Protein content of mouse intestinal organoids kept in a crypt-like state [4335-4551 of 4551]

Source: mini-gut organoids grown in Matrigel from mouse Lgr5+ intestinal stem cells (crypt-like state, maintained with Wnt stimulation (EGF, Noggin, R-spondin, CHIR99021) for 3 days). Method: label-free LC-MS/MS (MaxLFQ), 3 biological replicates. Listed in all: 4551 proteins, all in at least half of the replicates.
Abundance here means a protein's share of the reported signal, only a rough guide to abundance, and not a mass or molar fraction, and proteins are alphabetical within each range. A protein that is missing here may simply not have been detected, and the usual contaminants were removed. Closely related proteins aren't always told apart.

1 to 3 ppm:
L-aminoadipate-semialdehyde dehydrogenase-phosphopantetheinyl transferase (Aasdhppt) [Q9CQF6]; 4-aminobutyrate aminotransferase, mitochondrial (Abat) [P61922]; 3-ketoacyl-CoA thiolase B, peroxisomal (Acaa1b) [Q8VCH0]; Arf-GAP with coiled-coil, ANK repeat and PH domain-containing protein 2 (Acap2) [Q6ZQK5]; Actin-related protein 5 (Actr5) [Q80US4]; Actin-related protein 8 (Actr8) [Q8R2S9]; AKT-interacting protein (Aktip) [Q64362]; UDP-N-acetylglucosamine transferase subunit ALG14 (Alg14) [Q9D081]; AMP deaminase 3 (Ampd3) [O08739]; Anoctamin-10 (Ano10) [Q8BH79]; Diamine oxidase [copper-containing] (Aoc1) [Q8JZQ5]; Rho GTPase-activating protein 21 (Arhgap21) [Q6DFV3]; Rho guanine nucleotide exchange factor 12 (Arhgef12) [Q8R4H2]; Ubiquitin-like-conjugating enzyme ATG3 (Atg3) [Q9CPX6]; Cysteine protease ATG4B (Atg4b) [Q8BGE6]; BAG family molecular chaperone regulator 3 (Bag3) [Q9JLV1]; Breast carcinoma-amplified sequence 1 homolog (Bcas1) [Q80YN3]; 2-oxoisovalerate dehydrogenase subunit alpha, mitochondrial (Bckdha) [P50136]; Bcl-2-like protein 15 (Bcl2l15) [Q08ED0]; Baculoviral IAP repeat-containing protein 5 (Birc5) [O70201]; UPF0696 protein C11orf68 homolog (Bles03) [Q8VD62]; Bisphosphoglycerate mutase (Bpgm) [P15327]; Biotinidase (Btd) [Q8CIF4]; Phospholipid transfer protein C2CD2L (C2cd2l) [Q80X80]; Splicing factor Cactin (Cactin) [Q9CS00]; Calpain-7 (Capn7) [Q9R1S8]; Calpain-9 (Capn9) [Q9D805].
Caspase-9 (Casp9) [Q8C3Q9]; Coiled-coil and C2 domain-containing protein 1A (Cc2d1a) [Q8K1A6]; Coiled-coil domain-containing protein 167 (Ccdc167) [Q9D162]; C-C motif chemokine 25 (Ccl25) [O35903]; Cell division cycle protein 27 homolog (Cdc27) [A2A6Q5]; Cyclin-dependent kinase inhibitor 1B (Cdkn1b) [P46414]; Phosphatidate cytidylyltransferase 1 (Cds1) [P98191]; Centrosomal protein of 170 kDa protein B (Cep170b) [Q80U49]; Serine/threonine-protein kinase Chk1 (Chek1) [O35280]; Choline kinase alpha (Chka) [O54804]; Chloride intracellular channel protein 5 (Clic5) [Q8BXK9]; Clarin-3 (Clrn3) [Q8BHH8]; Coilin (Coil) [Q5SU73]; COMM domain-containing protein 5 (Commd5) [Q8R395]; Atypical kinase COQ8A, mitochondrial (Coq8a) [Q60936]; Carboxypeptidase E (Cpe) [Q00493]; RNA polymerase II subunit A C-terminal domain phosphatase (Ctdp1) [Q7TSG2]; Cathepsin S (Ctss) [O70370]; Cytochrome P450 4B1 (Cyp4b1) [Q64462]; Leukotriene-B4 omega-hydroxylase 3 (Cyp4f14) [Q9EP75]; Cytochrome P450 4F3 (Cyp4f3) [Q99N16]; Cytochrome P450 4V2 (Cyp4v2) [Q9DBW0]; Death domain-associated protein 6 (Daxx) [O35613]; Dynactin subunit 6 (Dctn6) [Q9WUB4]; Triacylglycerol hydrolase DDHD2 (Ddhd2) [Q80Y98]; ATP-dependent RNA helicase DDX55 (Ddx55) [Q6ZPL9]; ATP-dependent RNA helicase DHX8 (Dhx8) [A2A4P0].
Protein diaphanous homolog 3 (Diaph3) [Q9Z207]; DnaJ homolog subfamily C member 21 (Dnajc21) [E9Q8D0]; Dihydropyrimidinase-related protein 3 (Dpysl3) [Q62188]; Dual specificity protein phosphatase 12 (Dusp12) [Q9D0T2]; Segment polarity protein dishevelled homolog DVL-2 (Dvl2/Dvl3) [Q60838]; Dual specificity tyrosine-phosphorylation-regulated kinase 1B (Dyrk1b/Dyrk1a) [Q9Z188]; EEF1A lysine methyltransferase 2 (Eef1akmt2) [Q9D853]; Elongator complex protein 6 (Elp6) [Q8BK75]; Echinoderm microtubule-associated protein-like 3 (Eml3) [Q8VC03]; F-box only protein 3 (Fbxo3) [Q9DC63]; FYVE, RhoGEF and PH domain-containing protein 4 (Fgd4) [Q91ZT5]; Flotillin-1 (Flot1) [O08917]; FSD1-like protein (Fsd1l) [Q8BYN5]; N-acetylgalactosamine-6-sulfatase (Galns) [Q571E4]; ADP-ribosylation factor-binding protein GGA1 (Gga1) [Q8R0H9]; Ganglioside GM2 activator (Gm2a) [Q60648]; Protein GPR107 (Gpr107) [Q8BUV8]; G-protein coupled receptor 39 (Gpr39) [Q5U431]; Glutathione S-transferase Mu 6 (Gstm6) [O35660]; Glucoside xylosyltransferase 1 (Gxylt1) [Q3UHH8]; H-2 class I histocompatibility antigen, Q10 alpha chain (H2-Q10) [P01898]; 2-hydroxyacyl-CoA lyase 1 (Hacl1) [Q9QXE0]; HAUS augmin-like complex subunit 5 (Haus5) [Q9D786]; Heme-binding protein 1 (Hebp1) [Q9R257]; Adenosine 5'-monophosphoramidase HINT3 (Hint3) [Q9CPS6]; Iron-sulfur cluster co-chaperone protein HscB (Hscb) [Q8K3A0]; NF-kappa-B essential modulator (Ikbkg) [O88522].
Lysine-specific demethylase 4A (Kdm4a) [Q8BW72]; Ketohexokinase (Khk) [P97328]; Kinesin-like protein KIF20B (Kif20b) [Q80WE4]; Kinase suppressor of Ras 1 (Ksr1) [Q61097]; Galectin-8 (Lgals8) [Q9JL15]; Galectin-related protein (Lgalsl) [Q8VED9]; Hormone-sensitive lipase (Lipe) [P54310]; Serine/threonine-protein kinase LMTK2 (Lmtk2) [Q3TYD6]; Leucine-rich repeat and calponin homology domain-containing protein 4 (Lrch4) [Q921G6]; Leucine-rich repeats and immunoglobulin-like domains protein 1 (Lrig1) [P70193]; Alpha-mannosidase 2C1 (Man2c1) [Q91W89]; Mitogen-activated protein kinase kinase kinase 2 (Map3k2) [Q61083]; Mitogen-activated protein kinase 8 (Mapk8) [Q91Y86]; Methyl-CpG-binding domain protein 1 (Mbd1) [Q9Z2E2]; Muscleblind-like protein 3 (Mbnl3) [Q8R003]; Mapk-regulated corepressor-interacting protein 1 (Mcrip1) [Q3UGS4]; Mediator of RNA polymerase II transcription subunit 28 (Med28) [Q920D3]; Menin (Men1) [O88559]; 12S rRNA N(4)-cytidine methyltransferase METTL15 (Mettl15) [Q9DCL4]; tRNA N(3)-cytidine methyltransferase METTL2 (Mettl2) [Q8BMK1]; Mitofusin-2 (Mfn2) [Q80U63]; [F-actin]-monooxygenase MICAL2 (Mical2) [Q8BML1]; Myeloid leukemia factor 2 (Mlf2) [Q99KX1]; Max-like protein X (Mlx) [O08609]; Motile sperm domain-containing protein 1 (Mospd1) [Q8VEL0]; DNA-3-methyladenine glycosylase (Mpg) [Q04841]; rRNA methyltransferase 3, mitochondrial (Mrm3) [Q5ND52].
Mitochondrial carrier homolog 1 (Mtch1) [Q791T5]; Transcription termination factor 2, mitochondrial (Mterf2) [Q8BKY8]; Myotubularin-related protein 12 (Mtmr12) [Q80TA6]; NPC1-like intracellular cholesterol transporter 1 (Npc1l1) [Q6T3U4]; NAD-capped RNA hydrolase NUDT12 (Nudt12) [Q9DCN1]; Optineurin (Optn) [Q8K3K8]; Oxysterol-binding protein-related protein 8 (Osbpl8) [B9EJ86]; Phosphoprotein associated with glycosphingolipid-enriched microdomains 1 (Pag1) [Q3U1F9]; Pyruvate dehydrogenase phosphatase regulatory subunit, mitochondrial (Pdpr) [Q7TSQ8]; Peroxisome biogenesis factor 10 (Pex10) [B1AUE5]; Peroxisomal targeting signal 1 receptor (Pex5) [O09012]; Phosphatidylinositol 4-kinase beta (Pi4kb) [Q8BKC8]; GPI alpha-1,4-mannosyltransferase I, stabilizing subunit (Pigx) [Q99LV7]; Phosphatidylinositol 3-kinase catalytic subunit type 3 (Pik3c3) [Q6PF93]; Phosphatidylinositol 5-phosphate 4-kinase type-2 beta (Pip4k2b/Pip4k2a) [Q80XI4]; 1-phosphatidylinositol 4,5-bisphosphate phosphodiesterase delta-1 (Plcd1) [Q8R3B1]; Apoptosis-stimulating of p53 protein 1 (Ppp1r13b/Tp53bp2) [Q62415]; Protein phosphatase 1 regulatory subunit 21 (Ppp1r21) [Q3TDD9]; 5'-AMP-activated protein kinase catalytic subunit alpha-2 (Prkaa2) [Q8BRK8]; DNA-dependent protein kinase catalytic subunit (Prkdc) [P97313]; Tyrosine-protein phosphatase non-receptor type 12 (Ptpn12) [P35831]; PWWP domain-containing DNA repair factor 3A (Pwwp3a) [Q6DID5]; Rab GTPase-activating protein 1-like (Rabgap1l) [A6H6A9]; Antiviral innate immune response receptor RIG-I (Rigi) [Q6Q899]; E3 ubiquitin-protein ligase RNF170 (Rnf170) [Q8CBG9]; Protein RUFY3 (Rufy3) [Q9D394]; Store-operated calcium entry-associated regulatory factor (Saraf) [Q8R3Q0].
Secretogranin-2 (Scg2) [Q03517]; Scinderin (Scin) [Q60604]; Protein transport protein Sec16B (Sec16b) [Q91XT4]; Semaphorin-4G (Sema4g) [Q9WUH7]; SH3 domain-binding protein 4 (Sh3bp4) [Q921I6]; SH3 domain-containing protein 19 (Sh3d19) [Q91X43]; Endophilin-A1 (Sh3gl2) [Q62420]; Sedoheptulokinase (Shpk) [Q9D5J6]; Protein Shroom3 (Shroom3) [Q9QXN0]; SLAIN motif-containing protein 2 (Slain2) [Q8CI08]; Solute carrier family 12 member 6 (Slc12a6/Slc12a4/Slc12a5) [Q924N4]; Solute carrier family 2, facilitated glucose transporter member 2 (Slc2a2) [P14246]; Proton-coupled folate transporter (Slc46a1) [Q6PEM8]; SNARE-associated protein Snapin (Snapin) [Q9Z266]; U4/U6.U5 small nuclear ribonucleoprotein 27 kDa protein (Snrnp27) [Q8K194]; VPS10 domain-containing receptor SorCS2 (Sorcs2) [Q9EPR5]; Protein SSXT (Ss18) [Q62280]; Syntaxin-6 (Stx6) [Q9JKK1]; Formylglycine-generating enzyme (Sumf1) [Q8R0F3]; THAP domain-containing protein 11 (Thap11) [Q9JJD0]; Protein timeless homolog (Timeless) [Q9R1X4]; Transmembrane 4 L6 family member 20 (Tm4sf20) [Q9CQY8]; Transmembrane 6 superfamily member 2 (Tm6sf2) [Q8R1J1]; Transmembrane protein 135 (Tmem135) [Q9CYV5]; Transmembrane protein 253 (Tmem253) [Q3UNB8]; TATA element modulatory factor (Tmf1) [B9EKI3]; Transmembrane protease serine 2 (Tmprss2) [Q9JIQ8].
Thiol S-methyltransferase TMT1B (Tmt1b) [Q9DD20]; Trafficking protein particle complex subunit 13 (Trappc13) [Q3TIR1]; Tripartite motif-containing protein 14 (Trim14) [Q8BVW3]; Tetratricopeptide repeat protein 5 (Ttc5) [Q99LG4]; Protein tweety homolog 2 (Ttyh2) [Q3TH73]; Gamma-tubulin complex component 3 (Tubgcp3) [P58854]; S-adenosyl-L-methionine-dependent tRNA 4-demethylwyosine synthase TYW1 (Tyw1) [Q8BJM7]; Uridine phosphorylase 1 (Upp1) [P52624]; Ubiquitin-related modifier 1 (Urm1) [Q9D2P4]; Ubiquitin carboxyl-terminal hydrolase 34 (Usp34) [Q6ZQ93]; Vacuolar protein sorting-associated protein 33B (Vps33b) [P59016]; Tryptophan--tRNA ligase, mitochondrial (Wars2) [Q9CYK1]; WD repeat domain phosphoinositide-interacting protein 4 (Wdr45) [Q91VM3]; Integrator complex assembly factor WDR73 (Wdr73) [Q9CWR1]; Wolframin (Wfs1) [P56695]; Zinc finger CCHC domain-containing protein 7 (Zcchc7) [B1AX39]; AN1-type zinc finger protein 2B (Zfand2b) [Q91X58]; Zinc finger protein ZFPM1 (Zfpm1) [O35615]; Abscission/NoCut checkpoint regulator (Zfyve19) [Q9DAZ9]; Zinc finger CCCH-type with G patch domain-containing protein (Zgpat) [Q8VDM1]; Zinc finger matrin-type protein 3 (Zmat3) [O54836].

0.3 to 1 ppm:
ATP-binding cassette sub-family G member 5 (Abcg5) [Q99PE8]; Peroxisomal succinyl-coenzyme A thioesterase (Acot4) [Q8BWN8]; Serine/threonine-protein phosphatase 6 regulatory ankyrin repeat subunit C (Ankrd52) [Q8BTI7]; Neutral ceramidase (Asah2) [Q9JHE3]; UDP-GlcNAc:betaGal beta-1,3-N-acetylglucosaminyltransferase 7 (B3gnt7) [Q8K0J2]; Butyrophilin-like protein 1 (Btnl1) [Q7TST0]; Lipid transferase CIDEB (Cideb) [O70303]; CKLF-like MARVEL transmembrane domain-containing protein 6 (Cmtm6) [Q9CZ69]; Cytochrome P450 2D26 (Cyp2d26) [Q8CIM7]; Cytochrome P450 3A11 (Cyp3a11) [Q64459]; Cytochrome P450 3A25 (Cyp3a25) [O09158]; DDB1- and CUL4-associated factor 11 (Dcaf11) [Q91VU6]; Dehydrogenase/reductase SDR family member 11 (Dhrs11) [Q3U0B3]; Glutamyl aminopeptidase (Enpep) [P16406]; Steroid hormone receptor ERR1 (Esrra/Esrrb) [O08580]; Guanine deaminase (Gda) [Q9R111]; Glyoxalase domain-containing protein 5 (Glod5) [Q9D8I3]; Hypoxia-inducible factor 1-alpha inhibitor (Hif1an) [Q8BLR9]; MAP kinase-activated protein kinase 3 (Mapkapk3/Tssk3/Prkx/…) [Q3UMW7]; Molybdopterin synthase catalytic subunit (Mocs2) [Q9Z223]; PAN2-PAN3 deadenylation complex subunit Pan3 (Pan3) [Q640Q5].
Neuroendocrine convertase 1 (Pcsk1) [P63239]; Peroxisomal membrane protein 11A (Pex11a) [Q9Z211]; Peroxisomal membrane protein 4 (Pxmp4) [Q9JJW0]; Lithostathine-1 (Reg1) [P43137]; Solute carrier family 26 member 6 (Slc26a6) [Q8CIW6]; Amino acid transporter heavy chain SLC3A1 (Slc3a1) [Q91WV7]; Small integral membrane protein 24 (Smim24) [Q0VG18]; Transmembrane protein 106B (Tmem106b) [Q80X71]; UDP-glucuronosyltransferase 1A9 (Ugt1a9/Ugt1a2) [Q62452].

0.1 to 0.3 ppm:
Angiotensin-converting enzyme 2 (Ace2) [Q8R0I0]; Iodotyrosine deiodinase 1 (Iyd) [Q9DCX8]; Retinol dehydrogenase 7 (Rdh7) [O88451].

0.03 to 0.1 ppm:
Cytochrome P450 2C40 (Cyp2c40) [P56657].